## Homo sapiens E3 ubiquitin-protein ligase synoviolin (SYVN1) [Q86TM6] (entries 1 to 221 of 443)

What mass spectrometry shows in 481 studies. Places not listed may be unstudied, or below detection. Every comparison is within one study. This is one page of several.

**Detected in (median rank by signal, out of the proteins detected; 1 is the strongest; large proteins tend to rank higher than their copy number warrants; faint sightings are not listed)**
  femoral artery; no. 280 of 3600 (1 study)
  myotubes; no. 820 of 4800 (1 study)
  oocytes; no. 580 of 1900 (1 study)
  differentiated neural progenitor cells; no. 1200 of 5900 (1 study)
  liver spheroids; no. 1200 of 5900 (1 study)
  colon; no. 1100 of 4400 (3 studies, 910 to 3100)
  GP2d cells; no. 1400 of 6700 (1 study)
  IMR-90 cells; no. 1600 of 7500 (1 study)
  DAOY cells; no. 1700 of 7000 (1 study)
  valve interstitial cells; no. 1800 of 7600 (1 study)
  exocrine pancreas; no. 1600 of 5800 (2 studies, 1400 to 1800)
  iPSC-derived cardioids; no. 1500 of 4600 (1 study)
  SW1463 cells; no. 2100 of 8600 (1 study)
  T47D cells; no. 1700 of 5900 (3 studies, 1700 to 3000)
  frontal lobe; no. 1200 of 3000 (1 study)
  carotid atherosclerotic plaque; no. 1500 of 4400 (1 study)
  hepatic stellate cells; no. 1900 of 6400 (1 study)
  synovial membrane; no. 1900 of 7000 (1 study)
  exocrine pancreas parenchyma; no. 1200 of 2500 (1 study)
  N/TERT-1 keratinocytes; no. 2000 of 6900 (1 study)
  limbal epithelial stem cells; no. 1500 of 4100 (1 study)
  pancreatic stroma; no. 1800 of 5300 (1 study)
  3D bone model; no. 1400 of 3300 (1 study)
  midbrain organoids; no. 1900 of 6300 (1 study)
  induced hepatocytes; no. 1900 of 5900 (1 study)
  SK-N-BE(2) cells; no. 2100 of 7600 (1 study)
  skeletal muscle fibers; no. 1400 of 3200 (1 study)
  pancreas; no. 1500 of 3600 (4 studies, 1000 to 2000)
  Merkel cell carcinoma xenograft tumor (Homo sapiens with Mus musculus); no. 2600 of 11000 (1 study)
  thoracic aorta; no. 2200 of 6800 (1 study)
  Calu-3 cells; no. 2300 of 7400 (2 studies, 1600 to 2900)
  LNCaP cells; no. 2100 of 6600 (3 studies, 1800 to 5800)
  fibroblasts; no. 2100 of 6100 (2 studies, 1600 to 2600)
  hepatocyte spheroids; no. 1600 of 3700 (1 study)
  patient-derived tumoroids; no. 2200 of 6600 (1 study)
  cultured cancer cells; no. 2500 of 8300 (1 study)
  pancreatic islets; no. 2100 of 5800 (2 studies, 1200 to 2900)
  bone marrow plasma cells; no. 1900 of 4900 (2 studies, 560 to 3300)
  placental villi; no. 1600 of 3200 (1 study)
  Calu-3 cells (Homo sapiens with Severe acute respiratory syndrome coronavirus 2); no. 2500 of 7400 (4 studies, 930 to 4000)
  cultured adipocytes; no. 2200 of 6000 (1 study)
  OE33 cells; no. 2200 of 5500 (1 study)
  CHME3 cells; no. 1800 of 3800 (1 study)
  metastatic pancreatic ductal adenocarcinoma tumor; no. 2500 of 7000 (1 study)
  induced neurons; no. 2600 of 7600 (3 studies, 1700 to 4300)
  proximal tubular epithelial cells; no. 2400 of 6400 (1 study)
  NCI-H1975 cells; no. 2700 of 7900 (1 study)
  ARPE-19 cells; no. 2400 of 6600 (2 studies, 1100 to 3800)
  mesangial cells; no. 2500 of 6800 (1 study)
  THP-1 macrophages; no. 2100 of 4900 (5 studies, 1200 to 3100)
  SK-MEL-147 cells; no. 2700 of 8000 (1 study)
  NT2-D1 cells; no. 2200 of 4800 (1 study)
  blood outgrowth endothelial cells; no. 2800 of 8300 (1 study)
  BT-549 cells; no. 2600 of 7000 (1 study)
  lung; no. 2900 of 8800 (3 studies, 2700 to 3100)
  embryoid bodies; no. 2700 of 7200 (1 study)
  sperm; no. 2300 of 5000 (4 studies, 1500 to 3400)
  MRC-5 cells (Homo sapiens with Simian adenovirus Y25 with Severe acute respiratory syndrome coronavirus 2); no. 2500 of 5900 (1 study)
  glioma stem cells; no. 3000 of 8500 (2 studies, 2200 to 3700)
  dermal fibroblasts; no. 2400 of 5800 (6 studies, 1500 to 4100)
  OV231 cells; no. 2700 of 7200 (1 study)
  MCF7 and T47D cells; no. 2800 of 7400 (1 study)
  intestinal organoid monolayers (Homo sapiens with microbial community); no. 2600 of 6300 (1 study)
  lentoid bodies; no. 3000 of 8700 (1 study)
  Huh7 cells (Homo sapiens with MERS coronavirus); no. 2700 of 6900 (1 study)
  LX-2 cells; no. 2800 of 7300 (2 studies)
  hepatocytes; no. 2200 of 4500 (5 studies, 1500 to 2400)
  bone marrow mesenchymal stromal cells; no. 2300 of 4800 (2 studies, 2000 to 2600)
  MCF10A cells; no. 2800 of 7200 (3 studies, 2800 to 5200)
  Hs 578T cells; no. 2500 of 5800 (1 study)
  MRC-5 cells; no. 2600 of 5900 (1 study)
  BLM cells; no. 2900 of 7700 (1 study)
  iPSC-derived cardiomyocytes; no. 3100 of 8800 (2 studies, 1800 to 4500)
  A431 cells; no. 3000 of 7900 (3 studies, 2900 to 4100)
  HL-60 cells; no. 2600 of 5500 (2 studies, 2500 to 2600)
  cortical organoids; no. 2000 of 3400 (1 study)
  pancreatic neuroendocrine neoplasm; no. 2900 of 7000 (1 study)
  synovial fibroblasts; no. 2700 of 6000 (1 study)
  CD4+ T cells; no. 3000 of 7700 (1 study)
  astrocytes; no. 2600 of 5600 (1 study)
  HFF-1 cells; no. 2900 of 7200 (2 studies, 2700 to 3200)
  2-cell embryo; no. 2700 of 6100 (1 study)
  astrocytes (Homo sapiens with Human immunodeficiency virus 1 with Severe acute respiratory syndrome coronavirus 2); no. 2600 of 5600 (1 study)
  LPS141 cells; no. 2900 of 6600 (1 study)
  monocyte-derived macrophages; no. 2700 of 5700 (6 studies, 950 to 4400)
  germinal vesicle oocytes; no. 2800 of 6000 (1 study)
  LGG275 astrocytoma cells; no. 2600 of 5300 (1 study)
  astrocytes (Homo sapiens with Severe acute respiratory syndrome coronavirus 2); no. 2700 of 5600 (1 study)
  MDA-MB-231 cells; no. 2900 of 6300 (14 studies, middle half 2700 to 3600)
  SK-MEL-2 cells; no. 2900 of 6600 (1 study)
  TT cells; no. 3200 of 8100 (1 study)
  melanoma; no. 3100 of 7400 (2 studies, 3000 to 3200)
  Ramos cells; no. 2900 of 6600 (3 studies, 1100 to 3600)
  CA1 region of hippocampus; no. 2600 of 5300 (1 study)
  placental villi (Homo sapiens with Zika virus); no. 2100 of 3200 (1 study)
  D283 Med cells; no. 3600 of 9600 (1 study)
  HFF-1 cells (Homo sapiens with Human betaherpesvirus 5); no. 2600 of 5100 (1 study)
  blood neutrophils; no. 2300 of 3900 (2 studies, 1700 to 2800)
  perirhinal cortex; no. 2600 of 4900 (1 study)
  iPSC-derived midbrain dopaminergic neurons; no. 3100 of 6800 (2 studies, 2800 to 3300)
  A549 cells (Homo sapiens with Influenza A virus); no. 3500 of 8800 (2 studies, 2800 to 4100)
  skin fibroblasts; no. 2800 of 5700 (3 studies, 1600 to 3500)
  LS180 cells; no. 3900 of 11000 (1 study)
  pleura; no. 2800 of 5500 (1 study)
  HepG2 cells; no. 3200 of 7200 (15 studies, middle half 2800 to 3400)
  keratinocytes; no. 2200 of 3300 (1 study)
  liver; no. 2600 of 4900 (12 studies, middle half 2200 to 3000)
  articular chondrocytes; no. 3200 of 7200 (1 study)
  iPSC-derived cortical neurons; no. 2600 of 4600 (1 study)
  THP-1 cells; no. 3000 of 6000 (5 studies, 1600 to 3400)
  skin tumor; no. 3100 of 6500 (1 study)
  OVCAR-3 cells; no. 3600 of 8700 (2 studies, 2800 to 4300)
  iPSC-derived dopaminergic neurons; no. 3600 of 8800 (1 study)
  pericytes; no. 3100 of 6500 (1 study)
  Panc-1 cells; no. 3300 of 7500 (4 studies, 1600 to 6000)
  HSMM-C3 cells; no. 2500 of 4100 (1 study)
  BT-474 cells; no. 3400 of 7700 (2 studies, 2900 to 3900)
  Huh7 cells (Homo sapiens with SARS coronavirus); no. 3100 of 6500 (1 study)
  Ewing sarcoma cells; no. 3300 of 7300 (1 study)
  VCaP cells; no. 3100 of 6300 (2 studies, 2100 to 4100)
  KM12L4a cells; no. 2900 of 5600 (1 study)
  foreskin fibroblasts; no. 3300 of 7200 (1 study)
  cervical squamous cell carcinoma cells; no. 3100 of 6300 (1 study)
  pheochromocytoma cells; no. 2400 of 3600 (1 study)
  NCI-H2030 cells; no. 2900 of 5600 (2 studies, 2700 to 3200)
  liver sinusoidal endothelial cells; no. 3300 of 6800 (1 study)
  iPSC-derived neural cells; no. 3600 of 8300 (1 study)
  DU145 cells; no. 3100 of 6200 (2 studies, 2900 to 3300)
  NCI-H929 cells; no. 3600 of 8500 (1 study)
  breast tumor; no. 2900 of 5400 (2 studies, 2800 to 3000)
  subcutaneous adipose tissue; no. 2700 of 4800 (2 studies, 2500 to 3000)
  MV4-11 cells; no. 3300 of 7000 (4 studies, 2600 to 5000)
  mesenchymal stem cells; no. 3300 of 6800 (3 studies, 1500 to 4600)
  Huh7 cells; no. 3400 of 7300 (8 studies, middle half 3200 to 5000)
  colon mucosa; no. 2800 of 4900 (1 study)
  Huh7 cells (Homo sapiens with Severe acute respiratory syndrome coronavirus 2); no. 3500 of 7600 (1 study)
  cardiac endothelial cells; no. 3700 of 8400 (1 study)
  pancreatic tumor; no. 3700 of 8200 (2 studies, 3100 to 4300)
  enteroids; no. 3200 of 6300 (1 study)
  liver metastasis; no. 3400 of 7000 (1 study)
  Caco-2 cells; no. 3100 of 5800 (2 studies, 2300 to 3900)
  prostate cancer cells; no. 3700 of 8400 (2 studies, 3500 to 3900)
  Ishikawa cells; no. 3000 of 5400 (2 studies, 2700 to 3300)
  Hep3B2.1-7 cells; no. 3300 of 6600 (1 study)
  stratum corneum; no. 2400 of 3500 (1 study)
  MCF-7 cells; no. 3500 of 7300 (12 studies, middle half 2600 to 4500)
  pancreatic cancer cells; no. 2900 of 5100 (2 studies, 1900 to 3900)
  C3A cells; no. 2400 of 3400 (1 study)
  AMO-1 cells; no. 3000 of 5300 (1 study)
  iPSC-derived astrocytes; no. 3400 of 6800 (3 studies, 2800 to 3600)
  HCT116 cells; no. 3600 of 7400 (11 studies, middle half 3300 to 4500)
  gastric cancer cell lines; no. 3600 of 7500 (1 study)
  pericytes (Homo sapiens with Human immunodeficiency virus 1 with Severe acute respiratory syndrome coronavirus 2); no. 3400 of 6500 (1 study)
  A549-ACE2 cells (Homo sapiens with Severe acute respiratory syndrome-related coronavirus); no. 3100 of 5700 (1 study)
  colorectal cancer organoids; no. 3300 of 6300 (2 studies, 2900 to 3800)
  skin; no. 3000 of 5200 (3 studies, 2400 to 3500)
  colorectal tumor; no. 4200 of 10000 (1 study)
  SH-SY5Y cells; no. 3700 of 8000 (8 studies, middle half 3100 to 4100)
  kidney organoids; no. 2700 of 4200 (1 study)
  pericytes (Homo sapiens with Severe acute respiratory syndrome coronavirus 2); no. 3400 of 6500 (1 study)
  HEK293T cells; no. 3600 of 7400 (9 studies, middle half 3000 to 4300)
  KMS-34 cells; no. 2900 of 4700 (1 study)
  trophectoderm-like cells; no. 3900 of 8600 (1 study)
  22Rv1 cells; no. 3300 of 6000 (3 studies, 1400 to 4100)
  urothelial tumor cells; no. 2600 of 3700 (1 study)
  adrenal gland; no. 3400 of 6300 (1 study)
  PC-3 cells; no. 3500 of 6900 (5 studies, 1200 to 4200)
  hippocampus; no. 3100 of 5300 (1 study)
  iPSC-derived midbrain progenitor cells; no. 3500 of 6700 (1 study)
  liver endothelial cells; no. 3900 of 8400 (1 study)
  QBI-293 cells; no. 3600 of 7000 (1 study)
  U2OS cells; no. 3700 of 7600 (5 studies, 2900 to 4100)
  AML cells; no. 3300 of 6000 (1 study)
  lung microvascular endothelial cells; no. 2900 of 4600 (1 study)
  AsPC-1 cells; no. 3500 of 6700 (1 study)
  iPSC-derived astrocytes (Homo sapiens with JC polyomavirus); no. 3800 of 7600 (1 study)
  DKFZ-BT66 cells; no. 3300 of 5700 (1 study)
  HMy2.C1R cells; no. 3800 of 7700 (1 study)
  Capan-2 cells; no. 3000 of 4900 (1 study)
  transplanted colon organoids; no. 3600 of 6700 (1 study)
  retinal pigment epithelium; no. 3700 of 7100 (1 study)
  RD cells; no. 3900 of 7700 (2 studies, 3300 to 4400)
  Kasumi-1 cells; no. 2900 of 4500 (2 studies, 2000 to 3800)
  KM12SM cells; no. 3600 of 6700 (1 study)
  Caco-2 cells (Homo sapiens with Severe acute respiratory syndrome coronavirus 2); no. 3800 of 7400 (1 study)
  DLD-1 cells; no. 4300 of 9300 (2 studies, 3800 to 4700)
  MM.1S cells; no. 3200 of 5400 (6 studies, 2000 to 4000)
  A549 cells; no. 3800 of 7300 (16 studies, middle half 3100 to 4100)
  SNU-423 cells; no. 3600 of 6600 (1 study)
  organotypic epidermis; no. 3600 of 6700 (1 study)
  HCCLM3 cells; no. 3400 of 5800 (1 study)
  diffuse intrinsic pontine glioma cells; no. 2900 of 4100 (1 study)
  HPAF-II cells; no. 3100 of 4900 (1 study)
  H441 cells; no. 3900 of 7600 (3 studies, 1000 to 4900)
  iPSC-derived neuronal cells; no. 3900 of 7600 (1 study)
  KM12C cells; no. 3700 of 6800 (1 study)
  LS1034 cells; no. 4000 of 7900 (1 study)
  RH36 cells; no. 2900 of 4300 (1 study)
  cerebral organoids; no. 4000 of 7700 (2 studies, 3100 to 4800)
  HEK293 cells; no. 3900 of 7300 (15 studies, middle half 3100 to 4500)
  HT-29 cells; no. 4300 of 9100 (3 studies, 4300 to 4600)
  ovarian tumor; no. 3900 of 7300 (3 studies, 3300 to 4900)
  K029A cells; no. 3700 of 6600 (1 study)
  HT-1080 cells; no. 4200 of 8500 (2 studies, 4100 to 4300)
  jejunal enteroids; no. 3800 of 6700 (1 study)
  OCI-Ly1 cells; no. 4100 of 7900 (1 study)
  placenta barrier model; no. 3900 of 7000 (1 study)
  Panc 10.05 cells; no. 3400 of 5500 (1 study)
  A549-ACE2 cells (Homo sapiens with Severe acute respiratory syndrome coronavirus 2); no. 3600 of 6000 (2 studies, 3200 to 4000)
  glioblastoma; no. 3600 of 6200 (2 studies, 1600 to 5700)
  SK-OV-3 cells; no. 3200 of 4800 (1 study)
  A673 cells; no. 3700 of 6300 (1 study)
  kidney endothelial cells; no. 4300 of 8500 (1 study)
  H460 cells; no. 3800 of 6500 (1 study)
  SUM159PT cells; no. 3500 of 5600 (2 studies, 3000 to 3900)
  Mono-Mac-6 cells; no. 3600 of 6000 (1 study)
  U-87 MG cells; no. 4000 of 7400 (3 studies, 1500 to 5600)
  lung endothelial cells; no. 4300 of 8500 (1 study)
  HUVEC; no. 4300 of 8500 (3 studies)
  lung adenocarcinoma cells; no. 4000 of 7100 (2 studies, 3300 to 4600)
  anterior lens capsule; no. 3500 of 5500 (1 study)